BRM, ATP-dependent helicase BRM in Arabidopsis thaliana

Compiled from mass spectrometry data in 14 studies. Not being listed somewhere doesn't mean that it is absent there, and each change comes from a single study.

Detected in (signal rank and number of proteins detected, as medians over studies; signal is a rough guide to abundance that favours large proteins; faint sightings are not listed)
• seedling	rank 2800 of 6100 (2 studies, 1300 to 4400)
• whole plant	rank 4300 of 10000 (1 study)
• root	rank 4300 of 7800 (2 studies, 3400 to 5300)

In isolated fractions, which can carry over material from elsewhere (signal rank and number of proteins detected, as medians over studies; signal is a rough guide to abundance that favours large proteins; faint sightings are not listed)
• leaf nuclei, nuclear extract	rank 210 of 1600 (1 study)

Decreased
• Arabidopsis thaliana Col-0 plants | nitrogen starvation vs control with nitrogen | 3.2x (n=4)
• Arabidopsis thaliana plants | nitrogen starvation vs control with nitrogen, in atg5 knockout | quantified only in atg5 control (n=4)
• Arabidopsis thaliana plants | nitrogen starvation vs control with nitrogen, in atg7 knockout | quantified only in atg7 control (n=4)
• Arabidopsis thaliana plants | nitrogen starvation vs control with nitrogen, in atg8 nine-gene mutant | quantified only in atg8 control (n=4)

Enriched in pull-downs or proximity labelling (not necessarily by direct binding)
• anti-GFP pull-downs from nuclei-enriched extracts of leaves of transgenic Arabidopsis thaliana plants | TRB1-GFP pull-down vs EDS1-GFP background control | 3.5x (n=3)
• anti-GFP pull-downs from nuclei-enriched extracts of leaves of transgenic Arabidopsis thaliana plants | TRB3-GFP pull-down vs EDS1-GFP background control | 3.5x (n=3)
• anti-GFP pull-downs from three-week-old Arabidopsis thaliana plants | SWP73B-YFP pull-down vs YFP-only control | 1400x (n=6)
• anti-GFP pull-downs from three-week-old Arabidopsis thaliana plants | SWP73A-YFP pull-down vs YFP-only control | 330x (n=6)
• streptavidin pull-downs from 10-day-old Arabidopsis thaliana seedlings | ACINUSΔRSB-TurboID vs TurboID-YFP control | 2x (n=3)
• streptavidin pull-downs from 10-day-old Arabidopsis thaliana seedlings | PININ-TurboID vs TurboID-YFP control | 3x (n=3)
• streptavidin pull-downs from Arabidopsis thaliana seedlings expressing RGA-TurboID vs streptavidin pull-downs from Arabidopsis thaliana seedlings expressing GFP-TurboID | RGA-TurboID pull-down vs GFP-TurboID control | 4.2x (n=3)
• biotin-labelled streptavidin pull-downs from transgenic Arabidopsis thaliana seedlings expressing nuclear TurboID-YFP | histone H2B-TurboID pull-down vs nuclear TurboID-YFP control | 3.7x (n=3)
• GFP-trap pull-downs from nuclei of Arabidopsis thaliana shoot tissue | AP1 pull-down vs YFP alone | 5x (n=3)
• GFP-trap pull-downs from nuclei of Arabidopsis thaliana shoot tissue | CHR4 pull-down vs YFP alone | 6.5x (n=3)

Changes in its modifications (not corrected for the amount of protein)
• T2117 phosphorylation (Q6EVK6): Arabidopsis thaliana suspension cell cultures | phosphite vs phosphate-starved | 6.7x lower (n=3)
• Y1629 and/or S1633 phosphorylation (Q6EVK6): Arabidopsis thaliana suspension cell cultures | phosphate vs phosphate-starved | 2.7x lower (n=4)